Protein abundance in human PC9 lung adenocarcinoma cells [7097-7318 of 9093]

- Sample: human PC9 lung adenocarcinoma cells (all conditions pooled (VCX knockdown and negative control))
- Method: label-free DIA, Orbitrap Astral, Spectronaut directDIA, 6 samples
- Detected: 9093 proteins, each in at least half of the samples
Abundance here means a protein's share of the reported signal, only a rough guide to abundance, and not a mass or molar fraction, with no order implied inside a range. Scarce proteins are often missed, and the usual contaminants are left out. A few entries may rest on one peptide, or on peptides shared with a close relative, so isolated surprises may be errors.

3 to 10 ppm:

| gene or accession | protein name |
| --- | --- |
| 10092615 | ethanolamine kinase 1 isoform A |
| 108773808 | coiled-coil domain-containing protein 174 |
| 108796063 | insulin-like growth factor II isoform 1 preproprotein |
| 109627650 | coronin-6 |
| 110349763 | cytohesin-1 isoform 2 |
| 110611188 | protein C19orf12 isoform 1 |
| 110611237 | coagulation factor XIII B chain precursor |
| 112734857 | myelin-associated neurite-outgrowth inhibitor |
| 114520609 | E3 ubiquitin-protein ligase NEDD4 isoform 1 |
| 116256473 | protein SCAI isoform 1 |
| 118421085 | treslin |
| 118600963 | nik-related protein kinase |
| 119395709 | coagulation factor XIII A chain precursor |
| 124001558 | inactive ubiquitin carboxyl-terminal hydrolase 54 |
| 124248546 | HHIP-like protein 2 precursor |
| 124358904 | protein FAM168A |
| 13027600 | protein FAM173A isoform 1 |
| 130978956 | adrenocortical dysplasia protein homolog isoform 1 |
| 13128980 | proline-rich protein 14 |
| 13236514 | uncharacterized protein C6orf106 isoform a |
| 13375656 | NKG2D ligand 3 precursor |
| 13375727 | acyl-CoA synthetase short-chain family member 3, mitochondrial precursor |
| 13376737 | coenzyme Q-binding protein COQ10 homolog B, mitochondrial precursor |
| 134152680 | CUGBP Elav-like family member 2 isoform 2 |
| 13449279 | mitochondrial 2-oxodicarboxylate carrier isoform 1 |
| 139394579 | zinc finger and BTB domain-containing protein 40 |
| 13994300 | transmembrane protein 120A |
| 14149987 | WD repeat-containing protein 24 |
| 14150005 | E3 ubiquitin-protein ligase ZNRF1 |
| 14249554 | SPRY domain-containing protein 3 |
| 14249738 | N-acetylglucosamine-1-phosphotransferase subunit gamma precursor |
| 145580608 | WD repeat-containing protein 62 isoform 1 |
| 146198549 | uncharacterized protein C2orf54 isoform 1 |
| 148491088 | zinc finger and BTB domain-containing protein 21 isoform L |
| 148596926 | cyclin-dependent kinase 10 isoform a |
| 148922911 | ninjurin-1 |
| 149192853 | protein FAM89B isoform 3 |
| 149944680 | HAUS augmin-like complex subunit 5 |
| 154350213 | UPF0668 protein C10orf76 |
| 154800476 | pleckstrin homology domain-containing family B member 2 isoform 2 |
| 154816178 | C-X-C motif chemokine 16 precursor |
| 155030230 | vinexin isoform 1 |
| 155722998 | sodium-driven chloride bicarbonate exchanger isoform 2 |
| 156564386 | probable E3 ubiquitin-protein ligase DTX2 isoform b |
| 157042792 | bicaudal D-related protein 2 |
| 15718698 | caspase-7 isoform delta |
| 157384998 | low-density lipoprotein receptor-related protein 4 precursor |
| 157388914 | UPF0609 protein C4orf27 |
| 157388923 | molybdenum cofactor sulfurase |
| 157671949 | zinc finger protein Rlf |
| 158341646 | protein FAM160A1 |
| 158631203 | dual adapter for phosphotyrosine and 3-phosphotyrosine and 3-phosphoinositide |
| 163914392 | glioma tumor suppressor candidate region gene 1 protein |
| 16445357 | MFS-type transporter SLC18B1 |
| 164663816 | LIM domain-binding protein 1 isoform 1 |
| 16554619 | intraflagellar transport protein 122 homolog isoform 3 |
| 166295196 | serine/threonine-protein kinase Chk1 isoform 1 |
| 172073175 | serine/threonine-protein kinase greatwall isoform 2 |
| 17978469 | cyclin-T2 isoform b |
| 187608816 | DNA dC-_dU-editing enzyme APOBEC-3D |
| 188497689 | DNA replication factor Cdt1 |
| 192807327 | GTP-binding protein RAD |
| 194097347 | phosphatidylinositol 4-phosphate 3-kinase C2 domain-containing subunit beta |
| 194272161 | inositol-trisphosphate 3-kinase B |
| 194272176 | phospholipase D1 isoform b |
| 194306650 | histone-lysine N-methyltransferase SETMAR isoform 1 |
| 19526767 | mitogen-activated protein kinase kinase kinase MLT isoform 2 |
| 197304690 | probable palmitoyltransferase ZDHHC4 |
| 197313732 | pleckstrin homology-like domain family B member 2 isoform a |
| 19923198 | runt-related transcription factor 1 isoform AML1c |
| 20149588 | ras association domain-containing protein 1 isoform A |
| 201861813 | fermitin family homolog 2 isoform 2 |
| 20270347 | ankyrin repeat domain-containing protein 54 |
| 207113147 | heat shock factor protein 2 isoform b |
| 209954811 | zinc finger protein 507 |
| 21071039 | beta-Ala-His dipeptidase precursor |
| 21264337 | arf-GAP with Rho-GAP domain, ANK repeat and PH domain-containing protein 3 |
| 21450679 | mitochondrial inner membrane protease subunit 1 |
| 21536436 | tubby-related protein 3 isoform 1 |
| 215422375 | enhancer of filamentation 1 isoform 3 |
| 21618344 | signal transducer and activator of transcription 5B |
| 21630257 | mdm2-binding protein |
| 21735575 | junctophilin-1 |
| 21735592 | programmed cell death protein 2 isoform 1 |
| 22035646 | apolipoprotein L3 isoform 1 |
| 221136872 | ras association domain-containing protein 7 isoform 2 |
| 222136611 | poliovirus receptor-related protein 4 precursor |
| 222136628 | NF-kappa-B inhibitor-interacting Ras-like protein 2 isoform a |
| 222352173 | NF-kappa-B inhibitor-like protein 1 isoform 1 |
| 223005897 | GPN-loop GTPase 1 isoform a |
| 223718064 | retinoic acid receptor alpha isoform 1 |
| 223890252 | glutamate receptor-interacting protein 1 isoform 1 |
| 224586777 | WD repeat-containing protein WRAP73 |
| 22538497 | dnaJ homolog subfamily C member 30 precursor |
| 226498382 | tetratricopeptide repeat protein 5 |
| 22748837 | PQ-loop repeat-containing protein 3 precursor |
| 22748883 | transmembrane protein 68 |
| 23503279 | transmembrane protein 161B |
| 24041018 | protein UXT isoform 1 |
| 24307929 | protein Mis18-beta |
| 253970489 | acetyl-coenzyme A synthetase, cytoplasmic isoform 2 |
| 260656052 | 4-hydroxybenzoate polyprenyltransferase, mitochondrial |
| 269954690 | inositol 1,4,5-trisphosphate receptor type 1 isoform 1 |
| 27151736 | dnaJ homolog subfamily B member 2 isoform b |
| 27437011 | calcium/calmodulin-dependent protein kinase kinase 1 isoform a |
| 27734905 | aprataxin and PNK-like factor |
| 281427168 | cyclin-dependent kinase 17 isoform 2 |
| 284172361 | exonuclease 1 isoform b |
| 28603830 | FUN14 domain-containing protein 1 |
| 28827782 | zinc fingers and homeoboxes protein 3 |
| 28872794 | CCAAT/enhancer-binding protein alpha |
| 289547589 | 1-phosphatidylinositol 4,5-bisphosphate phosphodiesterase beta-4 isoform a |
| 292658834 | ADP-ribosylation factor-like protein 13B isoform 1 |
| 29570771 | transmembrane prolyl 4-hydroxylase isoform a |
| 295821193 | serum amyloid A-1 protein preproprotein |
| 296531322 | protein FAM219A isoform 1 |
| 296841085 | microphthalmia-associated transcription factor isoform 7 |
| 297632348 | nitrilase homolog 1 isoform 3 |
| 29789072 | ZZ-type zinc finger-containing protein 3 |
| 29789367 | forkhead box protein P4 isoform 2 |
| 299523224 | ALS2 C-terminal-like protein isoform 1 |
| 301336155 | tRNA (cytosine(34)-C(5))-methyltransferase isoform 2 |
| 302058269 | tRNA-specific adenosine deaminase 1 |
| 305632783 | protein FAM64A isoform 2 |
| 30725877 | integral membrane protein GPR180 precursor |
| 307344673 | E3 ubiquitin-protein ligase Topors isoform 2 |
| 30795238 | ATP-binding cassette sub-family A member 12 isoform a |
| 30795242 | aryl hydrocarbon receptor nuclear translocator isoform 3 |
| 313851001 | myosin light chain 6B |
| 31542246 | kelch-like protein 36 |
| 31542686 | transmembrane protein 254 isoform 1 |
| 32130536 | CKLF-like MARVEL transmembrane domain-containing protein 8 |
| 32171215 | CREB-regulated transcription coactivator 2 |
| 322309865 | GPI mannosyltransferase 2 |
| 32484977 | angiomotin-like protein 2 |
| 32967599 | ankyrin-3 isoform 2 |
| 33188459 | serine/threonine-protein kinase B-raf |
| 33286428 | large neutral amino acids transporter small subunit 2 isoform a |
| 33300670 | protein FAM195A |
| 334883159 | growth factor receptor-bound protein 7 isoform b |
| 342672050 | TMEM110-MUSTN1 fusion protein |
| 343478149 | protein CLEC16A isoform 2 |
| 344217711 | paxillin isoform 3 |
| 34577052 | proteinase-activated receptor 2 precursor |
| 34577120 | peptide chain release factor 1, mitochondrial |
| 355330272 | Na(+)/H(+) exchange regulatory cofactor NHE-RF2 isoform e |
| 371874367 | ankyrin repeat domain-containing protein 11 |
| 374088170 | voltage-gated hydrogen channel 1 isoform 2 |
| 375268724 | ectoderm-neural cortex protein 1 isoform 1 |
| 375364515 | PR domain-containing protein 11 isoform 1 |
| 38201625 | eukaryotic translation initiation factor 4 gamma 1 isoform 3 |
| 38202205 | zinc finger FYVE domain-containing protein 26 |
| 38327558 | interferon-induced guanylate-binding protein 2 |
| 38327601 | regulator of G-protein signaling 12 isoform 1 |
| 38683860 | insulin receptor substrate 2 |
| 395455059 | E3 ubiquitin-protein ligase RNF138 isoform 1 |
| 40068061 | centromere protein Q |
| 40556370 | protein Jade-2 |
| 410171455 | myomegalin-like isoform 2 |
| 410171500 | uncharacterized protein LOC100996516 |
| 41327726 | acetylcholine receptor subunit beta precursor |
| 41406091 | magnesium transporter NIPA1 isoform 1 |
| 42475555 | monocarboxylate transporter 13 |
| 42516572 | E3 ubiquitin-protein ligase TRIM41 isoform 1 |
| 42718015 | DNA endonuclease RBBP8 isoform a |
| 4502875 | claudin-3 |
| 4504699 | inhibin beta A chain precursor |
| 4504779 | integrin beta-8 precursor |
| 4505293 | myb-related protein B |
| 4506191 | proteasome subunit beta type-10 precursor |
| 4507431 | thyrotroph embryonic factor isoform 1 |
| 4507665 | protein-tyrosine sulfotransferase 1 |
| 4508021 | zinc finger protein ZPR1 |
| 45237193 | solute carrier family 25 member 44 |
| 45267839 | mesoderm induction early response protein 2 |
| 46255026 | BTB/POZ domain-containing protein KCTD3 |
| 46358403 | E3 ubiquitin-protein ligase RNF216 isoform a |
| 469832259 | P2Y purinoceptor 2 |
| 47078231 | cyclin-dependent kinase 18 isoform b |
| 47078295 | adenosine deaminase |
| 47132524 | E3 ubiquitin-protein ligase TRIM13 isoform 1 |
| 4758578 | integrin beta-1-binding protein 1 isoform 1 |
| 4759226 | TGF-beta receptor type-1 isoform 1 precursor |
| 47717106 | zinc finger FYVE domain-containing protein 9 isoform 3 |
| 47824889 | UPF0547 protein C16orf87 |
| 4885193 | AT-rich interactive domain-containing protein 3A |
| 5031633 | FERM, RhoGEF and pleckstrin domain-containing protein 1 isoform 1 |
| 5031869 | LIM domain kinase 2 isoform 2a |
| 50355941 | G-protein coupled receptor 126 isoform beta 1 precursor |
| 503774159 | sorting nexin-2 isoform 2 |
| 51036596 | pyridine nucleotide-disulfide oxidoreductase domain-containing protein 1 |
| 51173873 | HMG domain-containing protein 4 |
| 52632379 | melanoma-associated antigen D1 isoform b |
| 55741849 | DDB1- and CUL4-associated factor 5 |
| 56118949 | cytochrome c oxidase assembly factor 5 |
| 56676379 | intraflagellar transport protein 52 homolog |
| 58219056 | methyltransferase-like protein 10 |
| 5902010 | transcription termination factor, mitochondrial precursor |
| 60302883 | centromere protein W |
| 61743933 | AKT-interacting protein |
| 62750347 | histone deacetylase 5 isoform 1 |
| 62751964 | ubiquitin thioesterase OTU1 isoform 1 |
| 66267730 | WD repeat-containing protein 34 |
| 66472382 | nischarin isoform 1 |
| 6806913 | arf-GAP with dual PH domain-containing protein 1 |
| 68989263 | peroxisomal bifunctional enzyme isoform 1 |
| 6912484 | group XV phospholipase A2 precursor |
| 70980531 | coiled-coil domain-containing protein 91 |
| 74271890 | fas apoptotic inhibitory molecule 1 isoform c |
| 75750492 | phosphatidylinositol-glycan biosynthesis class W protein |
| 7656959 | calpain-7 |
| 7657196 | zinc finger protein 330 |
| 7705268 | protein FAM8A1 |
| 8051611 | ER lumen protein retaining receptor 3 isoform b |
| 82546847 | AP-5 complex subunit zeta-1 |
| 88853865 | isoamyl acetate-hydrolyzing esterase 1 homolog precursor |
| 89145417 | methyltransferase-like protein 7A precursor |
| 8922229 | transmembrane protein 248 |
| 8922243 | transmembrane protein 45A |
| 8922995 | PI-PLC X domain-containing protein 1 |
| 8923582 | zinc finger protein 446 |
| 93102387 | UPF0585 protein C16orf13 isoform a |